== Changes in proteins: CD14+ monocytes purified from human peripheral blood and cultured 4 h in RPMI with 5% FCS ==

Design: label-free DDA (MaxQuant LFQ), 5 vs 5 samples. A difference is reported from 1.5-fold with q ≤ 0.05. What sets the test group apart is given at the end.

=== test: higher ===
IFIT3 (Interferon-induced protein with tetratricopeptide repeats 3): 26x, 5/5 agree; IL1B (Interleukin-1 beta): 20x, 5/5 agree; CSE1L (Exportin-2): 18x, 5/5 agree; PTGS2 (Prostaglandin G/H synthase 2): 17x, 5/5 agree; NADSYN1 (Glutamine-dependent NAD(+) synthetase): 16x, 5/5 agree; MAPKAPK2 (MAP kinase-activated protein kinase 2): 13x, 5/5 agree; HTATIP2 (Protein HTATIP2): 12x, 3/3 agree; MRRF (Ribosome-recycling factor, mitochondrial): 12x, 4/4 agree; ARF5 (ADP-ribosylation factor 5): 11x, 3/3 agree; UNC119 (Protein unc-119 homolog A): 6.1x, 5/5 agree; KDM6B (Lysine-specific demethylase 6B): 6x, 5/5 agree.
PLCB3 (1-phosphatidylinositol 4,5-bisphosphate phosphodiesterase beta-3): 5x, 3/3 agree; MAFF (Transcription factor MafF): 4.8x, 5/5 agree; UBE2L6 (Ubiquitin/ISG15-conjugating enzyme E2 L6): 4.2x, 3/3 agree; DOCK10 (Dedicator of cytokinesis protein 10): 3.6x, 4/4 agree; GBP1 (Guanylate-binding protein 1): 3.2x, 5/5 agree; MSL1 (Male-specific lethal 1 homolog): 3.2x, 3/3 agree; WTAP (Pre-mRNA-splicing regulator WTAP): 3.1x, 5/5 agree; ARHGAP4 (Rho GTPase-activating protein 4): 3.1x, 5/5 agree; LONP1 (Lon protease homolog, mitochondrial): 3x, 5/5 agree; DPY30 (Protein dpy-30 homolog): 2.7x, 5/5 agree; PBDC1 (Protein PBDC1): 2.7x, 5/5 agree.
JUNB (Transcription factor JunB): 2.6x, 5/5 agree; ZC3HAV1 (Zinc finger CCCH-type antiviral protein 1): 2.6x, 5/5 agree; ACAP1 (Arf-GAP with coiled-coil, ANK repeat and PH domain-containing protein 1): 2.4x, 4/4 agree; ZC3H13 (Zinc finger CCCH domain-containing protein 13): 2.3x, 5/5 agree; IGFBP2 (Insulin-like growth factor-binding protein 2): 2.3x, 4/4 agree; WNK1 (Serine/threonine-protein kinase WNK1): 2.2x, 3/3 agree; VRK1 (Serine/threonine-protein kinase VRK1): 2.2x, 4/4 agree; ICAM1 (Intercellular adhesion molecule 1): 2.2x, 3/3 agree; CCS (Copper chaperone for superoxide dismutase): 2.2x, 5/5 agree; CAPZB (F-actin-capping protein subunit beta): 2.1x, 5/5 agree; NASP (Nuclear autoantigenic sperm protein): 2.1x, 5/5 agree.
DIDO1 (Death-inducer obliterator 1): 2.1x, 4/4 agree; MYO18A (Unconventional myosin-XVIIIa): 2.1x, 5/5 agree; EEF1E1 (Eukaryotic translation elongation factor 1 epsilon-1): 2.1x, 3/3 agree; MX1 (Interferon-induced GTP-binding protein Mx1): 2.1x, 5/5 agree; NAMPT (Nicotinamide phosphoribosyltransferase): 2x, 5/5 agree; PLPBP (Pyridoxal phosphate homeostasis protein): 2x, 5/5 agree; USP8 (Ubiquitin carboxyl-terminal hydrolase 8): 2x, 4/4 agree; RP2 (Protein XRP2): 2x, 5/5 agree; B2M (Beta-2-microglobulin): 1.9x, 5/5 agree; SRSF2 (Serine/arginine-rich splicing factor 2): 1.9x, 5/5 agree; YY1 (Transcriptional repressor protein YY1): 1.9x, 4/4 agree.
ARL6IP4 (ADP-ribosylation factor-like protein 6-interacting protein 4): 1.9x, 5/5 agree; NHERF1 (Na(+)/H(+) exchange regulatory cofactor NHE-RF1): 1.7x, 5/5 agree; SPAG9 (C-Jun-amino-terminal kinase-interacting protein 4): 1.7x, 4/4 agree; CISD2 (CDGSH iron-sulfur domain-containing protein 2): 1.7x, 5/5 agree; CDKN2AIP (CDKN2A-interacting protein): 1.7x, 5/5 agree; ANP32A (Acidic leucine-rich nuclear phosphoprotein 32 family member A): 1.6x, 5/5 agree; ZNF326 (DBIRD complex subunit ZNF326): 1.6x, 5/5 agree; GLOD4 (Glyoxalase domain-containing protein 4): 1.6x, 5/5 agree; SP3 (Transcription factor Sp3): 1.6x, 5/5 agree; GRK6 (G protein-coupled receptor kinase 6): 1.6x, 5/5 agree; EEA1 (Early endosome antigen 1): 1.6x, 5/5 agree.
SF3B2 (Splicing factor 3B subunit 2): 1.5x, 5/5 agree.

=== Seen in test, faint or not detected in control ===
PFKFB3 (6-phosphofructo-2-kinase/fructose-2,6-bisphosphatase 3): 5/5 replicates; ISG15 (Ubiquitin-like protein ISG15): 5/5 replicates; SLAMF7 (SLAM family member 7): 5/5 replicates; ISG20 (Interferon-stimulated gene 20 kDa protein): 4/5 replicates; IL1RN (Interleukin-1 receptor antagonist protein): 4/5 replicates; TRIM22 (E3 ubiquitin-protein ligase TRIM22): 4/5 replicates.

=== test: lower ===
TRAPPC3 (Trafficking protein particle complex subunit 3): 18x, 2/2 agree; NEK7 (Serine/threonine-protein kinase Nek7): 13x, 3/3 agree; TAB2 (TGF-beta-activated kinase 1 and MAP3K7-binding protein 2): 11x, 3/3 agree; AFTPH (Aftiphilin): 7.9x, 5/5 agree; UBXN4 (UBX domain-containing protein 4): 5.2x, 4/4 agree; PRDX3 (Thioredoxin-dependent peroxide reductase, mitochondrial): 5x, 5/5 agree; VPS36 (Vacuolar protein-sorting-associated protein 36): 4.9x, 3/3 agree; UQCRQ (Cytochrome b-c1 complex subunit 8): 4.1x, 3/3 agree; POLE3 (DNA polymerase epsilon subunit 3): 4x, 4/4 agree; STRN (Striatin): 3.8x, 5/5 agree; GNA13 (Guanine nucleotide-binding protein subunit alpha-13): 3.7x, 3/3 agree; STAT3 (Signal transducer and activator of transcription 3): 3.6x, 5/5 agree; MAP2K1 (Dual specificity mitogen-activated protein kinase kinase 1): 3.6x, 5/5 agree; RAD50 (DNA repair protein RAD50): 3.5x, 5/5 agree; MTFR1L (Mitochondrial fission regulator 1-like): 3.4x, 4/4 agree; COX7A2L (Cytochrome c oxidase subunit 7A2-like, mitochondrial): 3.3x, 2/2 agree; GSTO1 (Glutathione S-transferase omega-1): 3x, 4/4 agree; MCCC2 (Methylcrotonoyl-CoA carboxylase beta chain, mitochondrial): 3x, 2/2 agree; UFD1 (Ubiquitin recognition factor in ER-associated degradation protein 1): 2.9x, 3/3 agree; CACYBP (Calcyclin-binding protein): 2.9x, 5/5 agree; LZTFL1 (Leucine zipper transcription factor-like protein 1): 2.9x, 5/5 agree; TSG101 (Tumor susceptibility gene 101 protein): 2.8x, 3/3 agree; KPNA4 (Importin subunit alpha-3): 2.6x, 2/2 agree; MED22 (Mediator of RNA polymerase II transcription subunit 22): 2.6x, 4/4 agree; TXNRD1 (Thioredoxin reductase 1, cytoplasmic): 2.6x, 5/5 agree.
SIN3A (Paired amphipathic helix protein Sin3a): 2.6x, 5/5 agree; SUCLA2 (Succinate--CoA ligase [ADP-forming] subunit beta, mitochondrial): 2.5x, 5/5 agree; UBR4 (E3 ubiquitin-protein ligase UBR4): 2.5x, 5/5 agree; SGTA (Small glutamine-rich tetratricopeptide repeat-containing protein alpha): 2.3x, 5/5 agree; PPP3CB (Serine/threonine-protein phosphatase 2B catalytic subunit beta isoform): 2.3x, 4/4 agree; BCAS2 (Pre-mRNA-splicing factor SPF27): 2.2x, 5/5 agree; RAB2A (Ras-related protein Rab-2A): 2.2x, 5/5 agree; CNOT1 (CCR4-NOT transcription complex subunit 1): 2.2x, 4/4 agree; PPM1B (Protein phosphatase 1B): 2.2x, 5/5 agree; CCDC50 (Coiled-coil domain-containing protein 50): 2.2x, 4/4 agree; GOT1 (Aspartate aminotransferase, cytoplasmic): 2.2x, 5/5 agree; SERF2 (Small EDRK-rich factor 2): 2.2x, 3/3 agree; MAP1S (Microtubule-associated protein 1S): 2.1x, 4/4 agree; HMGB3 (High mobility group protein B3): 2x, 5/5 agree; CTSD (Cathepsin D): 2x, 5/5 agree; AIFM1 (Apoptosis-inducing factor 1, mitochondrial): 2x, 5/5 agree; MIA2 (Melanoma inhibitory activity protein 2): 2x, 5/5 agree; HNMT (Histamine N-methyltransferase): 2x, 5/5 agree; AHCYL1 (S-adenosylhomocysteine hydrolase-like protein 1): 2x, 5/5 agree; PDCD4 (Programmed cell death protein 4): 1.9x, 5/5 agree; SMARCE1 (SWI/SNF-related matrix-associated actin-dependent regulator of chromatin subfamily E member 1): 1.8x, 5/5 agree; HMOX1 (Heme oxygenase 1): 1.7x, 5/5 agree; ACTL6A (Actin-like protein 6A): 1.7x, 5/5 agree; SEC31A (Protein transport protein Sec31A): 1.6x, 5/5 agree; AKR1A1 (Aldo-keto reductase family 1 member A1): 1.6x, 5/5 agree.
UGGT1 (UDP-glucose:glycoprotein glucosyltransferase 1): 1.5x, 5/5 agree.

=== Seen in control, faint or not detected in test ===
KIF21A (Kinesin-like protein KIF21A): 4/5 replicates; H2BC26 (Histone H2B type 3-B): 5/5 replicates; RGN (Regucalcin): 5/5 replicates.

What differed: LPS (100 ng/ml, 4 h) vs unstimulated. TNF receptor-associated periodic syndrome (TRAPS) is an inherited autoinflammatory disease caused by dominant mutations in TNFRSF1A, the gene for TNF receptor 1. The mutant receptor misfolds and builds up in the endoplasmic reticulum, favouring oxidative stress and excess cytokine release. CD14+ monocytes from patients, sampled outside a frank flare, were cultured for 4 hours with or without 100 ng/ml LPS.

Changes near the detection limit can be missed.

Interleukin-1 beta, prostaglandin synthase COX-2 (PTGS2), IL-1 receptor antagonist, JUNB and MAFF rise, which fits NF-kB-driven inflammatory activation. A second group of induced proteins, including IFIT3, ISG15, ISG20, TRIM22, GBP1 and UBE2L6, reflects type I interferon signalling downstream of TLR4. Patients may have been on ongoing treatment when sampled.